# Dimethylmalonic acid

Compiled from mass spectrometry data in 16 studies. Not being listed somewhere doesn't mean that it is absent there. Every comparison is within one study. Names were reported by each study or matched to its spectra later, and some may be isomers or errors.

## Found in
* feces (Homo sapiens) [3 studies]
* urine (Homo sapiens) [2 studies]
* blood serum (Mus musculus) [2 studies]
* right ventricle (Rattus norvegicus) [2 studies]
* cerebrospinal fluid (Homo sapiens) [1 study]
* lung (Mus musculus) [1 study]
* colon contents (Mus musculus) [1 study]
* cecal contents (Mus musculus) [1 study]
* feces (Mus musculus) [1 study]
* extensor digitorum longus muscle (Mus musculus) [1 study]
* soleus muscle (Mus musculus) [1 study]
* rumen fluid (Ovis aries) [1 study]

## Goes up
* 5 mM dimethylmalonate vs untreated [human BT-474 breast cancer cells (intracellular metabolites)]: 44x (n=3)
* 40 uM Fasnall plus 5 mM dimethylmalonate vs 40 uM Fasnall alone [human BT-474 breast cancer cells (intracellular metabolites)]: 460x (n=3)